== Proteome of human PC-3 prostate cancer cells treated with β-boswellic acid versus untreated cells [1-113 of 453] ==

β-Boswellic acid is a pentacyclic triterpenoid acid from frankincense (Boswellia resin) that has been studied for anti-inflammatory and antitumour activity. PC-3 is an androgen-independent human prostate cancer cell line derived from a bone metastasis. Cells were exposed to 50 µM β-boswellic acid for 48 hours, and their whole-cell proteome was compared with untreated cells.

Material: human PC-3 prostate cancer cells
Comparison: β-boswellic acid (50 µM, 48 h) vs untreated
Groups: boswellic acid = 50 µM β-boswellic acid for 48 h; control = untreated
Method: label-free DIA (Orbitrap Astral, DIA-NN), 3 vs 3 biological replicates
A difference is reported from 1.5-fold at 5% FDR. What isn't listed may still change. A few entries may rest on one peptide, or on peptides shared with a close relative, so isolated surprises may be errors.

Of 7373 proteins tested, 171 were higher and 282 lower in “boswellic acid” than in “control”.

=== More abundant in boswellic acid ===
{"gene_name": "GDF15", "accession": "Q99988", "name": "Growth/differentiation factor 15", "factor": "9.1-fold", "replicates_agreeing": "3/3"}
{"gene_name": "S100P", "accession": "P25815", "name": "Protein S100-P", "factor": "6.9-fold", "replicates_agreeing": "3/3"}
{"gene_name": "IFRD1", "accession": "O00458", "name": "Interferon-related developmental regulator 1", "factor": "4.1-fold", "replicates_agreeing": "3/3"}
{"gene_name": "PECR", "accession": "Q9BY49", "name": "Peroxisomal trans-2-enoyl-CoA reductase", "factor": "3.8-fold", "replicates_agreeing": "3/3"}
{"gene_name": "ARG2", "accession": "P78540", "name": "Arginase-2, mitochondrial", "factor": "3.7-fold", "replicates_agreeing": "3/3"}
{"gene_name": "S100A9", "accession": "P06702", "name": "Protein S100-A9", "factor": "3.6-fold", "replicates_agreeing": "3/3"}
{"gene_name": "ERN1", "accession": "O75460", "name": "Serine/threonine-protein kinase/endoribonuclease IRE1", "factor": "3.5-fold", "replicates_agreeing": "3/3"}
{"gene_name": "PCDH1", "accession": "Q08174", "name": "Protocadherin-1", "factor": "3.5-fold", "replicates_agreeing": "3/3"}
{"gene_name": "PHLDB3", "accession": "Q6NSJ2", "name": "Pleckstrin homology-like domain family B member 3", "factor": "3.4-fold", "replicates_agreeing": "2/2"}
{"gene_name": "ERRFI1", "accession": "Q9UJM3", "name": "ERBB receptor feedback inhibitor 1", "factor": "3.3-fold", "replicates_agreeing": "3/3"}
{"gene_name": "LARP6", "accession": "Q9BRS8", "name": "La-related protein 6", "factor": "3.3-fold", "replicates_agreeing": "3/3"}
{"gene_name": "RBCK1", "accession": "Q9BYM8", "name": "RanBP-type and C3HC4-type zinc finger-containing protein 1", "factor": "3-fold", "replicates_agreeing": "3/3"}
{"gene_name": "SESN2", "accession": "P58004", "name": "Sestrin-2", "factor": "3-fold", "replicates_agreeing": "3/3"}
{"gene_name": "FAR1", "accession": "Q8WVX9", "name": "Fatty acyl-CoA reductase 1", "factor": "2.8-fold", "replicates_agreeing": "3/3"}
{"gene_name": "NTN4", "accession": "Q9HB63", "name": "Netrin-4", "factor": "2.6-fold", "replicates_agreeing": "3/3"}
{"gene_name": "ATF3", "accession": "P18847", "name": "Cyclic AMP-dependent transcription factor ATF-3", "factor": "2.5-fold", "replicates_agreeing": "3/3"}
{"gene_name": "PPL", "accession": "O60437", "name": "Periplakin", "factor": "2.5-fold", "replicates_agreeing": "3/3"}
{"gene_name": "HSPA13", "accession": "P48723", "name": "Heat shock 70 kDa protein 13", "factor": "2.5-fold", "replicates_agreeing": "3/3"}
{"gene_name": "RND3", "accession": "P61587", "name": "Rho-related GTP-binding protein RhoE", "factor": "2.5-fold", "replicates_agreeing": "3/3"}
{"gene_name": "ARHGEF2", "accession": "Q92974", "name": "Rho guanine nucleotide exchange factor 2", "factor": "2.4-fold", "replicates_agreeing": "3/3"}
{"gene_name": "NFIL3", "accession": "Q16649", "name": "Nuclear factor interleukin-3-regulated protein", "factor": "2.4-fold", "replicates_agreeing": "3/3"}
{"gene_name": "MOCOS", "accession": "Q96EN8", "name": "Molybdenum cofactor sulfurase", "factor": "2.4-fold", "replicates_agreeing": "3/3"}
{"gene_name": "ST6GAL1", "accession": "P15907", "name": "Beta-galactoside alpha-2,6-sialyltransferase 1", "factor": "2.4-fold", "replicates_agreeing": "3/3"}
{"gene_name": "ICAM5", "accession": "Q9UMF0", "name": "Intercellular adhesion molecule 5", "factor": "2.3-fold", "replicates_agreeing": "3/3"}
{"gene_name": "MFAP3", "accession": "P55082", "name": "Microfibril-associated glycoprotein 3", "factor": "2.3-fold", "replicates_agreeing": "3/3"}
{"gene_name": "FTH1", "accession": "P02794", "name": "Ferritin heavy chain", "factor": "2.3-fold", "replicates_agreeing": "3/3"}
{"gene_name": "MYO5B", "accession": "Q9ULV0", "name": "Unconventional myosin-Vb", "factor": "2.3-fold", "replicates_agreeing": "3/3"}
{"gene_name": "GPR108", "accession": "Q9NPR9", "name": "Protein GPR108", "factor": "2.3-fold", "replicates_agreeing": "3/3"}
{"gene_name": "PCK2", "accession": "Q16822", "name": "Phosphoenolpyruvate carboxykinase [GTP], mitochondrial", "factor": "2.3-fold", "replicates_agreeing": "3/3"}
{"gene_name": "CLGN", "accession": "O14967", "name": "Calmegin", "factor": "2.2-fold", "replicates_agreeing": "3/3"}
{"gene_name": "SLFN5", "accession": "Q08AF3", "name": "Schlafen family member 5", "factor": "2.2-fold", "replicates_agreeing": "3/3"}
{"gene_name": "GTPBP2", "accession": "Q9BX10", "name": "GTP-binding protein 2", "factor": "2.2-fold", "replicates_agreeing": "3/3"}
{"gene_name": "WARS1", "accession": "P23381", "name": "Tryptophan--tRNA ligase, cytoplasmic", "factor": "2.2-fold", "replicates_agreeing": "3/3"}
{"gene_name": "SLC67A1", "accession": "Q96BI1", "name": "Solute carrier family 67 member A1", "factor": "2.2-fold", "replicates_agreeing": "3/3"}
{"gene_name": "TNFRSF10B", "accession": "O14763", "name": "Tumor necrosis factor receptor superfamily member 10B", "factor": "2.2-fold", "replicates_agreeing": "3/3"}
{"gene_name": "NIBAN1", "accession": "Q9BZQ8", "name": "Protein Niban 1", "factor": "2.1-fold", "replicates_agreeing": "3/3"}
{"gene_name": "OCLN", "accession": "Q16625", "name": "Occludin", "factor": "2.1-fold", "replicates_agreeing": "3/3"}
{"gene_name": "ABHD4", "accession": "Q8TB40", "name": "(Lyso)-N-acylphosphatidylethanolamine lipase", "factor": "2.1-fold", "replicates_agreeing": "3/3"}
{"gene_name": "BHLHE40", "accession": "O14503", "name": "Class E basic helix-loop-helix protein 40", "factor": "2.1-fold", "replicates_agreeing": "3/3"}
{"gene_name": "TMEM67", "accession": "Q5HYA8", "name": "Meckelin", "factor": "2.1-fold", "replicates_agreeing": "3/3"}
{"gene_name": "TRIB3", "accession": "Q96RU7", "name": "Tribbles homolog 3", "factor": "2.1-fold", "replicates_agreeing": "3/3"}
{"gene_name": "SYT1/SYT2", "accession": "P21579", "name": "Synaptotagmin-1", "factor": "2.1-fold", "replicates_agreeing": "3/3"}
{"gene_name": "NEDD4", "accession": "A0A3B3IUC1", "name": "NEDD4 E3 ubiquitin protein ligase", "factor": "2-fold", "replicates_agreeing": "3/3"}
{"gene_name": "MIA2", "accession": "Q96PC5", "name": "Melanoma inhibitory activity protein 2", "factor": "2-fold", "replicates_agreeing": "3/3"}
{"gene_name": "CHPF2", "accession": "Q9P2E5", "name": "Chondroitin sulfate glucuronyltransferase", "factor": "2-fold", "replicates_agreeing": "3/3"}
{"gene_name": "ABHD3", "accession": "Q8WU67", "name": "Phospholipase ABHD3", "factor": "2-fold", "replicates_agreeing": "3/3"}
{"gene_name": "CRELD1", "accession": "Q96HD1", "name": "Protein disulfide isomerase CRELD1", "factor": "2-fold", "replicates_agreeing": "3/3"}
{"gene_name": "SLC7A11", "accession": "Q9UPY5", "name": "Cystine/glutamate transporter", "factor": "2-fold", "replicates_agreeing": "3/3"}
{"gene_name": "SEC11C", "accession": "Q9BY50", "name": "Signal peptidase complex catalytic subunit SEC11C", "factor": "2-fold", "replicates_agreeing": "3/3"}
{"gene_name": "HMOX1", "accession": "P09601", "name": "Heme oxygenase 1", "factor": "2-fold", "replicates_agreeing": "3/3"}
{"gene_name": "CCDC71L", "accession": "Q8N9Z2", "name": "Coiled-coil domain-containing protein 71L", "factor": "2-fold", "replicates_agreeing": "3/3"}
{"gene_name": "KLF3", "accession": "P57682", "name": "Krueppel-like factor 3", "factor": "1.9-fold", "replicates_agreeing": "3/3"}
{"gene_name": "RTN4", "accession": "Q6IPN0", "name": "Reticulon", "factor": "1.9-fold", "replicates_agreeing": "3/3"}
{"gene_name": "TMEM179B", "accession": "Q7Z7N9", "name": "Transmembrane protein 179B", "factor": "1.9-fold", "replicates_agreeing": "3/3"}
{"gene_name": "MICALL1", "accession": "Q8N3F8", "name": "MICAL-like protein 1", "factor": "1.9-fold", "replicates_agreeing": "3/3"}

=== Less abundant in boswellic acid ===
{"gene": "UBE2C", "protein_id": "O00762", "name": "Ubiquitin-conjugating enzyme E2 C", "factor": "8-fold", "replicates_agreeing": "3/3"}
{"gene": "CIT", "protein_id": "O14578", "name": "Citron Rho-interacting kinase", "factor": "7.6-fold", "replicates_agreeing": "3/3"}
{"gene": "TPX2", "protein_id": "Q9ULW0", "name": "Targeting protein for Xklp2", "factor": "7-fold", "replicates_agreeing": "3/3"}
{"gene": "TMX2", "protein_id": "Q9Y320", "name": "Thioredoxin-related transmembrane protein 2", "factor": "7-fold", "replicates_agreeing": "3/3"}
{"gene": "UHRF1", "protein_id": "Q96T88", "name": "E3 ubiquitin-protein ligase UHRF1", "factor": "6.8-fold", "replicates_agreeing": "3/3"}
{"gene": "CDCA5", "protein_id": "Q96FF9", "name": "Sororin", "factor": "5.9-fold", "replicates_agreeing": "2/2"}
{"gene": "CHAF1B", "protein_id": "Q13112", "name": "Chromatin assembly factor 1 subunit B", "factor": "5.7-fold", "replicates_agreeing": "3/3"}
{"gene": "ZWINT", "protein_id": "O95229", "name": "Outer kinetochore KNL1 complex subunit ZWINT", "factor": "5.7-fold", "replicates_agreeing": "2/2"}
{"gene": "KIF2C", "protein_id": "Q99661", "name": "Kinesin-like protein KIF2C", "factor": "5.6-fold", "replicates_agreeing": "3/3"}
{"gene": "HAS3", "protein_id": "O00219", "name": "Hyaluronan synthase 3", "factor": "5.2-fold", "replicates_agreeing": "2/2"}
{"gene": "BUB1B", "protein_id": "O60566", "name": "Mitotic checkpoint serine/threonine-protein kinase BUB1 beta", "factor": "4.5-fold", "replicates_agreeing": "2/2"}
{"gene": "UBE2T", "protein_id": "Q9NPD8", "name": "Ubiquitin-conjugating enzyme E2 T", "factor": "4.4-fold", "replicates_agreeing": "3/3"}
{"gene": "TACC3", "protein_id": "Q9Y6A5", "name": "Transforming acidic coiled-coil-containing protein 3", "factor": "4.3-fold", "replicates_agreeing": "3/3"}
{"gene": "TOP2A", "protein_id": "P11388", "name": "DNA topoisomerase 2-alpha", "factor": "4.2-fold", "replicates_agreeing": "3/3"}
{"gene": "GLS", "protein_id": "A0A994J3S8", "name": "Glutaminase", "factor": "4.1-fold", "replicates_agreeing": "2/2"}
{"gene": "CDCA8", "protein_id": "Q53HL2", "name": "Borealin", "factor": "4.1-fold", "replicates_agreeing": "2/2"}
{"gene": "FANCI", "protein_id": "Q9NVI1", "name": "Fanconi anemia group I protein", "factor": "4-fold", "replicates_agreeing": "3/3"}
{"gene": "ASF1B", "protein_id": "Q9NVP2", "name": "Histone chaperone ASF1B", "factor": "3.8-fold", "replicates_agreeing": "2/2"}
{"gene": "SAPCD2", "protein_id": "Q86UD0", "name": "Suppressor APC domain-containing protein 2", "factor": "3.8-fold", "replicates_agreeing": "3/3"}
{"gene": "LRR1", "protein_id": "Q96L50", "name": "Leucine-rich repeat protein 1", "factor": "3.7-fold", "replicates_agreeing": "2/2"}
{"gene": "PBK", "protein_id": "Q96KB5", "name": "Lymphokine-activated killer T-cell-originated protein kinase", "factor": "3.7-fold", "replicates_agreeing": "3/3"}
{"gene": "EMC9", "protein_id": "Q9Y3B6", "name": "ER membrane protein complex subunit 9", "factor": "3.7-fold", "replicates_agreeing": "3/3"}
{"gene": "SPDL1", "protein_id": "Q96EA4", "name": "Protein Spindly", "factor": "3.7-fold", "replicates_agreeing": "3/3"}
{"gene": "FSTL1", "protein_id": "Q12841", "name": "Follistatin-related protein 1", "factor": "3.6-fold", "replicates_agreeing": "3/3"}
{"gene": "KIF11", "protein_id": "P52732", "name": "Kinesin-like protein KIF11", "factor": "3.5-fold", "replicates_agreeing": "3/3"}
{"gene": "CKS2", "protein_id": "P33552", "name": "Cyclin-dependent kinases regulatory subunit 2", "factor": "3.5-fold", "replicates_agreeing": "3/3"}
{"gene": "DLGAP5", "protein_id": "Q15398", "name": "Disks large-associated protein 5", "factor": "3.5-fold", "replicates_agreeing": "3/3"}
{"gene": "LGR5", "protein_id": "O75473", "name": "Leucine-rich repeat-containing G-protein coupled receptor 5", "factor": "3.5-fold", "replicates_agreeing": "2/2"}
{"gene": "KIF4A/KIF4B", "protein_id": "O95239", "name": "Chromosome-associated kinesin KIF4A", "factor": "3.4-fold", "replicates_agreeing": "3/3"}
{"gene": "RAD18", "protein_id": "Q9NS91", "name": "E3 ubiquitin-protein ligase RAD18", "factor": "3.3-fold", "replicates_agreeing": "3/3"}
{"gene": "PRIM2", "protein_id": "P49643", "name": "DNA primase large subunit", "factor": "3.2-fold", "replicates_agreeing": "3/3"}
{"gene": "CHAF1A", "protein_id": "Q13111", "name": "Chromatin assembly factor 1 subunit A", "factor": "3.2-fold", "replicates_agreeing": "3/3"}
{"gene": "TK1", "protein_id": "P04183", "name": "Thymidine kinase, cytosolic", "factor": "3.2-fold", "replicates_agreeing": "3/3"}
{"gene": "PRIM1", "protein_id": "P49642", "name": "DNA primase small subunit", "factor": "3.2-fold", "replicates_agreeing": "3/3"}
{"gene": "GLUL", "protein_id": "P15104", "name": "Glutamine synthetase", "factor": "3.1-fold", "replicates_agreeing": "3/3"}
{"gene": "KIF4B", "protein_id": "Q2VIQ3", "name": "Chromosome-associated kinesin KIF4B", "factor": "3.1-fold", "replicates_agreeing": "3/3"}
{"gene": "ABI3BP", "protein_id": "Q7Z7G0", "name": "Target of Nesh-SH3", "factor": "3.1-fold", "replicates_agreeing": "3/3"}
{"gene": "FADS2", "protein_id": "O95864", "name": "Acyl-CoA 6-desaturase", "factor": "3.1-fold", "replicates_agreeing": "3/3"}
{"gene": "UBE2S", "protein_id": "Q16763", "name": "Ubiquitin-conjugating enzyme E2 S", "factor": "3.1-fold", "replicates_agreeing": "3/3"}
{"gene": "CDC25B", "protein_id": "P30305", "name": "M-phase inducer phosphatase 2", "factor": "3-fold", "replicates_agreeing": "2/2"}
{"gene": "RACGAP1", "protein_id": "Q9H0H5", "name": "Rac GTPase-activating protein 1", "factor": "3-fold", "replicates_agreeing": "3/3"}
{"gene": "ENDOG", "protein_id": "Q14249", "name": "Endonuclease G, mitochondrial", "factor": "3-fold", "replicates_agreeing": "3/3"}
{"gene": "MINPP1", "protein_id": "Q9UNW1", "name": "Multiple inositol polyphosphate phosphatase 1", "factor": "2.9-fold", "replicates_agreeing": "3/3"}
{"gene": "AMER1", "protein_id": "Q5JTC6", "name": "APC membrane recruitment protein 1", "factor": "2.9-fold", "replicates_agreeing": "3/3"}
{"gene": "SPC24", "protein_id": "Q8NBT2", "name": "Kinetochore protein Spc24", "factor": "2.9-fold", "replicates_agreeing": "3/3"}
{"gene": "PLK1", "protein_id": "P53350", "name": "Serine/threonine-protein kinase PLK1", "factor": "2.8-fold", "replicates_agreeing": "3/3"}
{"gene": "MAD2L1", "protein_id": "Q13257", "name": "Mitotic spindle assembly checkpoint protein MAD2A", "factor": "2.8-fold", "replicates_agreeing": "3/3"}
{"gene": "TRIM68", "protein_id": "Q6AZZ1", "name": "E3 ubiquitin-protein ligase TRIM68", "factor": "2.8-fold", "replicates_agreeing": "3/3"}
{"gene": "POLE", "protein_id": "Q07864", "name": "DNA polymerase epsilon catalytic subunit A", "factor": "2.8-fold", "replicates_agreeing": "3/3"}
{"gene": "MAP2K6", "protein_id": "P52564", "name": "Dual specificity mitogen-activated protein kinase kinase 6", "factor": "2.8-fold", "replicates_agreeing": "3/3"}
{"gene": "OAS1", "protein_id": "P00973", "name": "2'-5'-oligoadenylate synthase 1", "factor": "2.7-fold", "replicates_agreeing": "3/3"}
{"gene": "FANCD2", "protein_id": "Q9BXW9", "name": "Fanconi anemia group D2 protein", "factor": "2.7-fold", "replicates_agreeing": "2/2"}
{"gene": "GINS1", "protein_id": "Q14691", "name": "DNA replication complex GINS protein PSF1", "factor": "2.7-fold", "replicates_agreeing": "3/3"}
{"gene": "WDHD1", "protein_id": "O75717", "name": "WD repeat and HMG-box DNA-binding protein 1", "factor": "2.7-fold", "replicates_agreeing": "3/3"}
{"gene": "CENPP", "protein_id": "Q6IPU0", "name": "Centromere protein P", "factor": "2.7-fold", "replicates_agreeing": "3/3"}

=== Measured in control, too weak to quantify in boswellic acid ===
{"gene": "TYMS", "accession": "P04818", "name": "Thymidylate synthase", "replicates_detected": "3/3"}
{"gene": "PIMREG", "accession": "Q9BSJ6", "name": "Protein PIMREG", "replicates_detected": "3/3"}
{"gene": "CCNA2", "accession": "P20248", "name": "Cyclin-A2", "replicates_detected": "3/3"}

Many of the decreased proteins drive mitosis and DNA replication, including UBE2C, TPX2, TOP2A, BUB1B, KIF11 and UHRF1; cyclin A2 and thymidylate synthase were not detected in treated cells, consistent with slowed proliferation. The increased proteins include stress-response genes typically induced through ATF4 and the integrated stress response (ATF3, SESN2, ASNS, SLC7A11, CARS1, GDF15), along with the ER stress sensor IRE1 (ERN1). The comparison is against untreated rather than solvent-treated cells, and at this dose some changes may reflect general cytotoxic stress rather than a specific drug target.